Baseline protein content of human MAST109 neuroblastoma cells (rows 1–396 of 8724)

MAST109 is a human neuroblastoma model grown as cultured cells and sampled here before any treatment. The wider study tested selinexor, a drug that inhibits the nuclear export receptor XPO1 and thereby traps cargo such as p53 in the nucleus.

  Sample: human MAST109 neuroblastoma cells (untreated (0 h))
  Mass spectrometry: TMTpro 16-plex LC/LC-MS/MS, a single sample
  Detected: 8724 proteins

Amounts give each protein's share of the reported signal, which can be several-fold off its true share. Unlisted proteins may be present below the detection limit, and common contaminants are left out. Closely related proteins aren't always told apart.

rank	symbol	protein_id	description	amount (ppm)
1	H2BC19P	Q6DRA6	Putative histone H2B type 2-D	11000
2	H2BC21	Q16778	Histone H2B type 2-E	10000
3	H2BC15	Q99877	Histone H2B type 1-N	10000
4	NME2	P22392	Nucleoside diphosphate kinase B	7400
5	H2BK1	A0A2R8Y619	Histone H2B type 2-K1	6800
6	B4E335	B4E335	cDNA FLJ52842, highly similar to Actin, cytoplasmic 1	6800
7	GAPDH	P04406	Glyceraldehyde-3-phosphate dehydrogenase	6700
8	ACTG1	K7EM38	Actin, cytoplasmic 2	6700
9	H3-3A	P84243	Histone H3.3	6300
10	H2BC1	Q96A08	Histone H2B type 1-A	6200
11	NME1	P15531	Nucleoside diphosphate kinase A	6100
12	B2RXF3	B2RXF3	Peptidyl-prolyl cis-trans isomerase	6000
13	H2BC26	Q8N257	Histone H2B type 3-B	5900
14	H2BC13	Q99880	Histone H2B type 1-L	5800
15	H1-4	P10412	Histone H1.4	5500
16	H1-2	P16403	Histone H1.2	5400
17	H1-3	P16402	Histone H1.3	5400
18	PPIA	P62937	Peptidyl-prolyl cis-trans isomerase A	5400
19	B7Z1K5	B7Z1K5	Tubulin alpha chain	5200
20	TUBA1C	Q9BQE3	Tubulin alpha-1C chain	5200
21	TUBA1A	Q71U36	Tubulin alpha-1A chain	5200
22	TUBA1B	P68363	Tubulin alpha-1B chain	5200
23	RPS27A	P62979	Ubiquitin-ribosomal protein eS31 fusion protein	4800
24	TUBA4A	P68366	Tubulin alpha-4A chain	4700
25	H4C1	P62805	Histone H4	4300
26	B4DW52	B4DW52	cDNA FLJ55253, highly similar to Actin, cytoplasmic 1	4200
27	H2AC21	Q8IUE6	Histone H2A type 2-B	4200
28	TUBB2B	Q9BVA1	Tubulin beta-2B chain	4000
29	TUBB2A	Q13885	Tubulin beta-2A chain	4000
30	ACTBL2	Q562R1	Beta-actin-like protein 2	4000
31	ENO1	P06733	Alpha-enolase	4000
32	A0A4D5RAN2	A0A4D5RAN2	Tr-type G domain-containing protein	3900
33	EEF1A1	A0A087WVQ9	Elongation factor 1-alpha 1	3900
34	B3KML9	B3KML9	Delta-tubulin	3900
35	TUBB	P07437	Tubulin beta chain	3900
36	B4DNE0	B4DNE0	cDNA FLJ52573, highly similar to Elongation factor 1-alpha 1	3900
37	A0A4D5RAC7	A0A4D5RAC7	Tr-type G domain-containing protein	3800
38	EEF1A2	Q05639	Elongation factor 1-alpha 2	3800
39	H2AX	P16104	Histone H2AX	3800
40	H2AC4	P04908	Histone H2A type 1-B/E	3700
41	A0A4D5RAB6	A0A4D5RAB6	Elongation factor 1-alpha 1	3700
42	H1-1	Q02539	Histone H1.1	3600
43	HSP90AB3P	Q58FF7	Putative heat shock protein HSP 90-beta-3	3300
44	HSP90AB1	P08238	Heat shock protein HSP 90-beta	3300
45	H1-5	P16401	Histone H1.5	3200
46	PKM	P14618	Pyruvate kinase PKM	3200
47	HSP90AA1	P07900	Heat shock protein HSP 90-alpha	3100
48	TUBB3	Q13509	Tubulin beta-3 chain	3000
49	HSPD1	P10809	60 kDa heat shock protein, mitochondrial	3000
50	TMSB4X	P62328	Thymosin beta-4	2900
51	B4DJ43	B4DJ43	cDNA FLJ53341, highly similar to Tubulin beta-4 chain	2900
52	TMSB10	P63313	Thymosin beta-10	2900
53	HSP90AB4P	Q58FF6	Putative heat shock protein HSP 90-beta 4	2900
54	NCL	P19338	Nucleolin	2800
55	SET	Q01105	Protein SET	2800
56	HNRNPA0	Q13151	Heterogeneous nuclear ribonucleoprotein A0	2800
57	HSPA8	P11142	Heat shock cognate 71 kDa protein	2800
58	HNRNPU	Q00839	Heterogeneous nuclear ribonucleoprotein U	2600
59	HNRNPK	P61978	Heterogeneous nuclear ribonucleoprotein K	2600
60	NPM1	P06748	Nucleophosmin	2600
61	RPLP2	P05387	Large ribosomal subunit protein P2	2500
62	YWHAQ	P27348	14-3-3 protein theta	2400
63	YWHAH	Q04917	14-3-3 protein eta	2400
64	ATP5F1A	P25705	ATP synthase F(1) complex subunit alpha, mitochondrial	2400
65	YWHAZ	P63104	14-3-3 protein zeta/delta	2400
66	HNRNPA1	P09651	Heterogeneous nuclear ribonucleoprotein A1	2400
67	YWHAB	P31946	14-3-3 protein beta/alpha	2300
68	YWHAG	P61981	14-3-3 protein gamma	2300
69	HSPE1	P61604	10 kDa heat shock protein, mitochondrial	2300
70	HNRNPM	P52272	Heterogeneous nuclear ribonucleoprotein M	2300
71	HNRNPA3	P51991	Heterogeneous nuclear ribonucleoprotein A3	2300
72	EEF1G	P26641	Elongation factor 1-gamma	2200
73	HNRNPA2B1	P22626	Heterogeneous nuclear ribonucleoproteins A2/B1	2100
74	HNRNPA2B1_26240343_390aa	HNRNPA2B1_26240343_390aa		2100
75	NONO	Q15233	Non-POU domain-containing octamer-binding protein	2100
76	PGK1	P00558	Phosphoglycerate kinase 1	2000
77	FSCN1	Q16658	Fascin	2000
78	PFN1	P07737	Profilin-1	1900
79	RPL3	P39023	Large ribosomal subunit protein uL3	1900
80	DPYSL5	Q9BPU6	Dihydropyrimidinase-related protein 5	1900
81	HNRNPA2B1_26240343_310aa	HNRNPA2B1_26240343_310aa		1800
82	EEF1B2	P24534	Elongation factor 1-beta	1800
83	RAN	P62826	GTP-binding nuclear protein Ran	1800
84	SRSF5	Q13243	Serine/arginine-rich splicing factor 5	1700
85	HSPA2	P54652	Heat shock-related 70 kDa protein 2	1700
86	B4DF70	B4DF70	cDNA FLJ60461, highly similar to Peroxiredoxin-2	1700
87	RPS25	P62851	Small ribosomal subunit protein eS25	1700
88	CCT8	P50990	T-complex protein 1 subunit theta	1700
89	GLO1	Q04760	Lactoylglutathione lyase	1700
90	SFPQ	P23246	Splicing factor, proline- and glutamine-rich	1600
91	PPA1	Q15181	Inorganic pyrophosphatase	1600
92	CFL2	Q9Y281	Cofilin-2	1600
93	CFL1	P23528	Cofilin-1	1600
94	TXN	P10599	Thioredoxin	1600
95	EEF2	P13639	Elongation factor 2	1600
96	LDHA	P00338	L-lactate dehydrogenase A chain	1600
97	B4DJI1	B4DJI1	L-lactate dehydrogenase	1600
98	H2AZ2	Q71UI9	Histone H2A.V	1600
99	SOD1	P00441	Superoxide dismutase [Cu-Zn]	1600
100	MACROH2A2	Q9P0M6	Core histone macro-H2A.2	1600
101	MDH2	P40926	Malate dehydrogenase, mitochondrial	1600
102	RPS3A	P61247	Small ribosomal subunit protein eS1	1600
103	LRRC59_48474749_331aa	LRRC59_48474749_331aa		1500
104	LRRC59	Q96AG4	Leucine-rich repeat-containing protein 59	1500
105	YWHAE	P62258	14-3-3 protein epsilon	1500
106	FASN	P49327	Fatty acid synthase	1500
107	H1-0	P07305	Histone H1.0	1500
108	TPI1	P60174	Triosephosphate isomerase	1500
109	SSRP1	Q08945	FACT complex subunit SSRP1	1500
110	PHB1	P35232	Prohibitin 1	1500
111	PRDX1	Q06830	Peroxiredoxin-1	1500
112	CCT7	Q99832	T-complex protein 1 subunit eta	1500
113	PEBP1	P30086	Phosphatidylethanolamine-binding protein 1	1400
114	COX5A	P20674	Cytochrome c oxidase subunit 5A, mitochondrial	1400
115	RACK1	P63244	Small ribosomal subunit protein RACK1	1400
116	YWHAE_1264569_109aa	YWHAE_1264569_109aa		1300
117	XRCC6	P12956	X-ray repair cross-complementing protein 6	1300
118	ACAT2	Q9BWD1	Acetyl-CoA acetyltransferase, cytosolic	1300
119	IGF2BP1	Q9NZI8	Insulin-like growth factor 2 mRNA-binding protein 1	1300
120	HSPA9	P38646	Stress-70 protein, mitochondrial	1300
121	SNRPD2	P62316	Small nuclear ribonucleoprotein Sm D2	1300
122	RPL13	P26373	Large ribosomal subunit protein eL13	1300
123	HSP90B1	P14625	Endoplasmin	1300
124	HMGA1	P17096	High mobility group protein HMG-I/HMG-Y	1300
125	P4HB	P07237	Protein disulfide-isomerase	1300
126	ERBB3_56498455_416aa	ERBB3_56498455_416aa		1200
127	B4DLN6	B4DLN6	cDNA FLJ59033, highly similar to Protein disulfide-isomerase	1200
128	PA2G4	Q9UQ80	Proliferation-associated protein 2G4	1200
129	HSPA5	P11021	Endoplasmic reticulum chaperone BiP	1200
130	ALDOA	P04075	Fructose-bisphosphate aldolase A	1200
131	RPL32	P62910	Large ribosomal subunit protein eL32	1200
132	PRPF19	Q9UMS4	Pre-mRNA-processing factor 19	1200
133	RPSA	P08865	Small ribosomal subunit protein uS2	1200
134	B4DNX1	B4DNX1	cDNA FLJ53752, highly similar to Heat shock 70 kDa protein 1	1200
135	SNRPB2	P08579	U2 small nuclear ribonucleoprotein B''	1200
136	HSPA1A	P0DMV8	Heat shock 70 kDa protein 1A	1200
137	MACROH2A1	O75367	Core histone macro-H2A.1	1200
138	RPS3	P23396	Small ribosomal subunit protein uS3	1100
139	PPIB	P23284	Peptidyl-prolyl cis-trans isomerase B	1100
140	SUMO2	P61956	Small ubiquitin-related modifier 2	1100
141	SLC25A5	Q6NVC0	SLC25A5 protein	1100
142	HSPA1L	P34931	Heat shock 70 kDa protein 1-like	1100
143	RBMX	P38159	RNA-binding motif protein, X chromosome	1100
144	LMNB2	Q03252	Lamin-B2	1100
145	PRDX3	P30048	Thioredoxin-dependent peroxide reductase, mitochondrial	1100
146	AKR1B1	P15121	Aldo-keto reductase family 1 member B1	1100
147	SNRPA	P09012	U1 small nuclear ribonucleoprotein A	1100
148	SRSF6	Q13247	Serine/arginine-rich splicing factor 6	1100
149	DPYSL2	A0A1C7CYX9	Dihydropyrimidinase-related protein 2	1100
150	Q59GB4	Q59GB4	Dihydropyrimidinase-related protein 2	1100
151	RPLP0	P05388	Large ribosomal subunit protein uL10	1100
152	RPS16	P62249	Small ribosomal subunit protein uS9	1100
153	GOT2	P00505	Aspartate aminotransferase, mitochondrial	1100
154	PHB2	Q99623	Prohibitin-2	1100
155	HNRNPC	P07910	Heterogeneous nuclear ribonucleoproteins C1/C2	1000
156	INA	Q16352	Alpha-internexin	1000
157	TKT	P29401	Transketolase	1000
158	Q86U75	Q86U75	Dihydropyrimidinase-related protein 2	1000
159	FKBP4	Q02790	Peptidyl-prolyl cis-trans isomerase FKBP4	1000
160	LMNB1	P20700	Lamin-B1	1000
161	LRPPRC	P42704	Leucine-rich PPR motif-containing protein, mitochondrial	1000
162	MATR3	A8MXP9	Matrin-3	1000
163	ALDH2	P05091	Aldehyde dehydrogenase, mitochondrial	990
164	RPL19	P84098	Large ribosomal subunit protein eL19	990
165	PPP1CA	P62136	Serine/threonine-protein phosphatase PP1-alpha catalytic subunit	980
166	ANP32A	P39687	Acidic leucine-rich nuclear phosphoprotein 32 family member A	980
167	SRSF4	Q08170	Serine/arginine-rich splicing factor 4	980
168	OLA1	Q9NTK5	Obg-like ATPase 1	980
169	H1-10	Q92522	Histone H1.10	980
170	SLC25A4	P12235	ADP/ATP translocase 1	980
171	LDHB	P07195	L-lactate dehydrogenase B chain	960
172	ALDH1A1	P00352	Aldehyde dehydrogenase 1A1	960
173	DSTN	P60981	Destrin	950
174	RPL4	P36578	Large ribosomal subunit protein uL4	950
175	B4DJ63	B4DJ63	Serine hydroxymethyltransferase	930
176	SHMT2	P34897	Serine hydroxymethyltransferase, mitochondrial	930
177	RPS7	P62081	Small ribosomal subunit protein eS7	920
178	MAP1B	P46821	Microtubule-associated protein 1B	920
179	RAB1A	P62820	Ras-related protein Rab-1A	920
180	SUMO3	P55854	Small ubiquitin-related modifier 3	920
181	CS	O75390	Citrate synthase, mitochondrial	910
182	POTEKP	Q9BYX7	Putative beta-actin-like protein 3	910
183	ALDOC	P09972	Fructose-bisphosphate aldolase C	910
184	U2AF1	Q01081	Splicing factor U2AF 35 kDa subunit	910
185	PSMA3	P25788	Proteasome subunit alpha type-3	900
186	RAB1B	Q9H0U4	Ras-related protein Rab-1B	900
187	TBCA	O75347	Tubulin-specific chaperone A	880
188	MCM5	P33992	DNA replication licensing factor MCM5	870
189	RPL5	P46777	Large ribosomal subunit protein uL18	870
190	RPS23	P62266	Small ribosomal subunit protein uS12	860
191	KHDRBS1	Q07666	KH domain-containing, RNA-binding, signal transduction-associated protein 1	860
192	RPS2	P15880	Small ribosomal subunit protein uS5	860
193	RPL28	P46779	Large ribosomal subunit protein eL28	850
194	ETFA	P13804	Electron transfer flavoprotein subunit alpha, mitochondrial	850
195	B4DMJ5	B4DMJ5	cDNA FLJ53012, highly similar to Tubulin beta-7 chain	850
196	RPS13	P62277	Small ribosomal subunit protein uS15	840
197	DDX5	P17844	Probable ATP-dependent RNA helicase DDX5	830
198	ACLY	Q4LE36	ATP-citrate (pro-S-)-lyase	830
199	GART	P22102	Trifunctional purine biosynthetic protein adenosine-3	830
200	SND1	Q7KZF4	Staphylococcal nuclease domain-containing protein 1	820
201	RPL6	Q02878	Large ribosomal subunit protein eL6	820
202	DDX17	Q92841	Probable ATP-dependent RNA helicase DDX17	820
203	PARP1	P09874	Poly [ADP-ribose] polymerase 1	820
204	TPM3	P06753	Tropomyosin alpha-3 chain	810
205	RPS26	P62854	Small ribosomal subunit protein eS26	810
206	RPS4X	P62701	Small ribosomal subunit protein eS4, X isoform	810
207	TUBAL3	A6NHL2	Tubulin alpha chain-like 3	800
208	HSPA4	P34932	Heat shock 70 kDa protein 4	800
209	RPS11	P62280	Small ribosomal subunit protein uS17	800
210	TRIM28	Q13263	Transcription intermediary factor 1-beta	800
211	RUVBL2	Q9Y230	RuvB-like 2	800
212	ANP32B	Q92688	Acidic leucine-rich nuclear phosphoprotein 32 family member B	790
213	MCM3	P25205	DNA replication licensing factor MCM3	790
214	RPL15	P61313	Large ribosomal subunit protein eL15	790
215	TCP1	P17987	T-complex protein 1 subunit alpha	790
216	RPS28	P62857	Small ribosomal subunit protein eS28	790
217	EIF4A1	P60842	Eukaryotic initiation factor 4A-I	780
218	CLTC	Q00610	Clathrin heavy chain 1	780
219	PSMA7	O14818	Proteasome subunit alpha type-7	780
220	MCM4	P33991	DNA replication licensing factor MCM4	770
221	HSPA6	P17066	Heat shock 70 kDa protein 6	770
222	GARS1	P41250	Glycine--tRNA ligase	760
223	UCHL1	P09936	Ubiquitin carboxyl-terminal hydrolase isozyme L1	760
224	CCT3	P49368	T-complex protein 1 subunit gamma	760
225	HSP90AA2P	Q14568	Heat shock protein HSP 90-alpha A2	760
226	TUFM	P49411	Elongation factor Tu, mitochondrial	760
227	SRSF8	Q9BRL6	Serine/arginine-rich splicing factor 8	750
228	RPL27	P61353	Large ribosomal subunit protein eL27	750
229	VCP	P55072	Transitional endoplasmic reticulum ATPase	750
230	AHCY	P23526	Adenosylhomocysteinase	750
231	RPL7	P18124	Large ribosomal subunit protein uL30	740
232	SLC25A31	Q9H0C2	ADP/ATP translocase 4	740
233	H7C0C1	H7C0C1	ATP synthase subunit O, mitochondrial	740
234	SRSF2	Q01130	Serine/arginine-rich splicing factor 2	740
235	RANBP1	P43487	Ran-specific GTPase-activating protein	730
236	ATP5PO	P48047	ATP synthase peripheral stalk subunit OSCP, mitochondrial	730
237	PPP2R1A	P30153	Serine/threonine-protein phosphatase 2A 65 kDa regulatory subunit A alpha isoform	730
238	STMN1	P16949	Stathmin	730
239	GDI2	P50395	Rab GDP dissociation inhibitor beta	720
240	HINT1	P49773	Adenosine 5'-monophosphoramidase HINT1	710
241	EIF4A2	Q14240	Eukaryotic initiation factor 4A-II	710
242	RPL12	P30050	Large ribosomal subunit protein uL11	700
243	PCBP1	Q15365	Poly(rC)-binding protein 1	700
244	CCT5	P48643	T-complex protein 1 subunit epsilon	700
245	ILF3	Q12906	Interleukin enhancer-binding factor 3	700
246	BAZ1B	Q9UIG0	Tyrosine-protein kinase BAZ1B	700
247	TPM2	P07951	Tropomyosin beta chain	700
248	ANXA6	P08133	Annexin A6	690
249	VDAC2	P45880	Non-selective voltage-gated ion channel VDAC2	680
250	UBE2V2	Q15819	Ubiquitin-conjugating enzyme E2 variant 2	680
251	MCM7	P33993	DNA replication licensing factor MCM7	680
252	EFTUD2	Q15029	116 kDa U5 small nuclear ribonucleoprotein component	670
253	B4DKP9	B4DKP9	cDNA FLJ58012, moderately similar to Eukaryotic initiation factor 4A-I	670
254	NEFM	P07197	Neurofilament medium polypeptide	670
255	RPL23	P62829	Large ribosomal subunit protein uL14	670
256	RAB7A	P51149	Ras-related protein Rab-7a	670
257	IARS1	P41252	Isoleucine--tRNA ligase, cytoplasmic	670
258	EIF4A3	P38919	Eukaryotic initiation factor 4A-III	670
259	SRSF7	Q16629	Serine/arginine-rich splicing factor 7	670
260	RPS19	P39019	Small ribosomal subunit protein eS19	660
261	STMN2	Q93045	Stathmin-2	660
262	PABPC1	P11940	Polyadenylate-binding protein 1	650
263	TUBB6	Q9BUF5	Tubulin beta-6 chain	650
264	CCT2	P78371	T-complex protein 1 subunit beta	650
265	KPNB1	Q14974	Importin subunit beta-1	650
266	SNRNP200	O75643	U5 small nuclear ribonucleoprotein 200 kDa helicase	650
267	PRKDC	P78527	DNA-dependent protein kinase catalytic subunit	640
268	RAB11B	Q15907	Ras-related protein Rab-11B	640
269	KIF5B	P33176	Kinesin-1 heavy chain	640
270	ATP5F1B	P06576	ATP synthase F(1) complex subunit beta, mitochondrial	640
271	EZR	P15311	Ezrin	640
272	PAFAH1B3	Q15102	Platelet-activating factor acetylhydrolase IB subunit alpha1	640
273	SRSF1	Q07955	Serine/arginine-rich splicing factor 1	630
274	PSMC2	P35998	26S proteasome regulatory subunit 7	630
275	MTHFD1	F5H2F4	C-1-tetrahydrofolate synthase, cytoplasmic	630
276	NCAM1	P13591	Neural cell adhesion molecule 1	630
277	DARS1	P14868	Aspartate--tRNA ligase, cytoplasmic	630
278	MYH10	P35580	Myosin-10	630
279	ACP1	P24666	Low molecular weight phosphotyrosine protein phosphatase	630
280	ATP5PD	O75947	ATP synthase peripheral stalk subunit d, mitochondrial	620
281	ELAVL3	Q14576	ELAV-like protein 3	620
282	ALDH1A2	O94788	Retinal dehydrogenase 2	620
283	NOLC1	Q14978	Nucleolar and coiled-body phosphoprotein 1	610
284	RBMXL1	Q96E39	RNA binding motif protein, X-linked-like-1	610
285	KIF21A	Q7Z4S6	Kinesin-like protein KIF21A	610
286	DHX9	Q08211	ATP-dependent RNA helicase A	610
287	TPM1	B7Z596	Tropomyosin alpha-1 chain	610
288	ELAVL2	Q12926	ELAV-like protein 2	610
289	SAFB	Q15424	Scaffold attachment factor B1	600
290	B4DX78	B4DX78	RNA helicase	600
291	TOMM70	O94826	Mitochondrial import receptor subunit TOM70	600
292	NPEPPS	P55786	Puromycin-sensitive aminopeptidase	600
293	VARS1	P26640	Valine--tRNA ligase	600
294	B4DFH6	B4DFH6	cDNA FLJ52536, highly similar to Tubulin beta-4 chain	600
295	PHGDH	O43175	D-3-phosphoglycerate dehydrogenase	590
296	RPL11	P62913	Large ribosomal subunit protein uL5	590
297	HADHA	P40939	Trifunctional enzyme subunit alpha, mitochondrial	590
298	SAP18	O00422	Histone deacetylase complex subunit SAP18	590
299	ELAVL4	P26378	ELAV-like protein 4	590
300	HSPH1	Q92598	Heat shock protein 105 kDa	590
301	HSPE1-MOB4	S4R3N1	10 kDa heat shock protein, mitochondrial	580
302	BCAP31	P51572	B-cell receptor-associated protein 31	580
303	RPL13A	P40429	Large ribosomal subunit protein uL13	580
304	RAD23B	P54727	UV excision repair protein RAD23 homolog B	580
305	YARS1	P54577	Tyrosine--tRNA ligase, cytoplasmic	580
306	CALR	P27797	Calreticulin	570
307	PTMA	P06454	Prothymosin alpha	570
308	PSMA2	P25787	Proteasome subunit alpha type-2	570
309	SMC1A	Q14683	Structural maintenance of chromosomes protein 1A	570
310	CRMP1	Q14194	Dihydropyrimidinase-related protein 1	570
311	V9HVW7	V9HVW7	Prothymosin alpha	570
312	PSMB6	P28072	Proteasome subunit beta type-6	570
313	DDB1	Q16531	DNA damage-binding protein 1	570
314	U2AF2	P26368	Splicing factor U2AF 65 kDa subunit	570
315	I6TRR8	I6TRR8	SND1-BRAF fusion	570
316	CCT4	P50991	T-complex protein 1 subunit delta	550
317	FUBP1	Q96AE4	Far upstream element-binding protein 1	550
318	CACYBP	Q9HB71	Calcyclin-binding protein	550
319	STIP1	P31948	Stress-induced-phosphoprotein 1	550
320	PDHA1	P08559	Pyruvate dehydrogenase E1 component subunit alpha, somatic form, mitochondrial	550
321	RPS9	P46781	Small ribosomal subunit protein uS4	550
322	MYH9	P35579	Myosin-9	550
323	HYOU1	Q9Y4L1	Hypoxia up-regulated protein 1	550
324	MCM2	P49736	DNA replication licensing factor MCM2	540
325	BCAT1	P54687	Branched-chain-amino-acid aminotransferase, cytosolic	540
326	RPL7A	P62424	Large ribosomal subunit protein eL8	540
327	PABPC4	Q13310	Polyadenylate-binding protein 4	540
328	XPNPEP3	Q9NQH7	Xaa-Pro aminopeptidase 3	540
329	RBBP4	Q09028	Histone-binding protein RBBP4	540
330	IDH2	P48735	Isocitrate dehydrogenase [NADP], mitochondrial	530
331	ALDH1B1	P30837	Aldehyde dehydrogenase X, mitochondrial	530
332	NAP1L1	P55209	Nucleosome assembly protein 1-like 1	530
333	RAB11A	P62491	Ras-related protein Rab-11A	530
334	NUMA1	Q14980	Nuclear mitotic apparatus protein 1	530
335	FH	P07954	Fumarate hydratase, mitochondrial	520
336	TPM4	P67936	Tropomyosin alpha-4 chain	520
337	PSPC1	Q8WXF1	Paraspeckle component 1	520
338	FEN1	P39748	Flap endonuclease 1	520
339	RPL34	P49207	Large ribosomal subunit protein eL34	520
340	MAP1LC3B2	A6NCE7	Microtubule-associated protein 1 light chain 3 beta 2	520
341	MAP1LC3A	Q9H492	Microtubule-associated protein 1 light chain 3 alpha	510
342	DYNC1H1	Q14204	Cytoplasmic dynein 1 heavy chain 1	510
343	CAPZB	P47756	F-actin-capping protein subunit beta	510
344	RPL35A	P18077	Large ribosomal subunit protein eL33	510
345	ALDH18A1	P54886	Delta-1-pyrroline-5-carboxylate synthase	500
346	RBM14	Q96PK6	RNA-binding protein 14	500
347	SPTAN1	Q13813	Spectrin alpha chain, non-erythrocytic 1	500
348	RDX	P35241	Radixin	500
349	SRSF3	P84103	Serine/arginine-rich splicing factor 3	500
350	RAD23A	P54725	UV excision repair protein RAD23 homolog A	490
351	IMMT	Q16891	MICOS complex subunit MIC60	490
352	NUDC	Q9Y266	Nuclear migration protein nudC	490
353	B4DVK5	B4DVK5	DNA helicase	490
354	MAT2A	P31153	S-adenosylmethionine synthase isoform type-2	480
355	PCNA	P12004	Proliferating cell nuclear antigen	480
356	UBE2I	P63279	SUMO-conjugating enzyme UBC9	480
357	PDIA3	P30101	Protein disulfide-isomerase A3	480
358	PSIP1	O75475	PC4 and SFRS1-interacting protein	480
359	SEPTIN9	Q9UHD8	Septin-9	480
360	UBA1	P22314	Ubiquitin-like modifier-activating enzyme 1	480
361	PRDX6	P30041	Peroxiredoxin-6	480
362	DNAJA2	O60884	DnaJ homolog subfamily A member 2	480
363	TOP2A	P11388	DNA topoisomerase 2-alpha	480
364	B4DTB1	B4DTB1	cDNA FLJ52936, weakly similar to Tropomyosin alpha-4 chain	480
365	TFRC	P02786	Transferrin receptor protein 1	480
366	HNRNPL	P14866	Heterogeneous nuclear ribonucleoprotein L	470
367	FLNB	O75369	Filamin-B	470
368	EML4	B5MBZ0	Echinoderm microtubule-associated protein-like 4	470
369	UBTF	P17480	Nucleolar transcription factor 1	470
370	SUPT16H	Q9Y5B9	FACT complex subunit SPT16	470
371	PSMC5	P62195	26S proteasome regulatory subunit 8	470
372	PDIA6	Q15084	Protein disulfide-isomerase A6	470
373	XPNPEP1	Q9NQW7	Xaa-Pro aminopeptidase 1	470
374	SMARCA5	O60264	SWI/SNF-related matrix-associated actin-dependent regulator of chromatin subfamily A member 5	460
375	DDX18	Q9NVP1	ATP-dependent RNA helicase DDX18	460
376	GSTP1	P09211	Glutathione S-transferase P	460
377	RPS4Y2	Q8TD47	Small ribosomal subunit protein eS4, Y isoform 2	460
378	CAPRIN1	Q14444	Caprin-1	450
379	FXR1	P51114	RNA-binding protein FXR1	450
380	CKB	P12277	Creatine kinase B-type	450
381	GANAB	Q14697	Neutral alpha-glucosidase AB	450
382	B4DIJ6	B4DIJ6	cDNA FLJ54033, highly similar to Spliceosome RNA helicase Bat1	450
383	BTF3	P20290	Transcription factor BTF3	450
384	DPYSL3	Q14195	Dihydropyrimidinase-related protein 3	450
385	RPS10	P46783	Small ribosomal subunit protein eS10	450
386	RPS14	P62263	Small ribosomal subunit protein uS11	450
387	RPS18	P62269	Small ribosomal subunit protein uS13	450
388	PRDX5	P30044	Peroxiredoxin-5, mitochondrial	440
389	YBX1	P67809	Y-box-binding protein 1	440
390	SYNCRIP	O60506	Heterogeneous nuclear ribonucleoprotein Q	440
391	NASP	P49321	Nuclear autoantigenic sperm protein	440
392	EEF1D	P29692	Elongation factor 1-delta	440
393	IRGQ	Q8WZA9	Immunity-related GTPase family Q protein	440
394	HNRNPAB	Q99729	Heterogeneous nuclear ribonucleoprotein A/B	440
395	UQCRB	P14927	Cytochrome b-c1 complex subunit 7	440
396	COX5B	P10606	Cytochrome c oxidase subunit 5B, mitochondrial	440

Linker histone H1 variants sit high alongside the core histones, pointing to a chromatin-rich extract. Nucleoside diphosphate kinases NME2 and NME1 are among the most abundant proteins.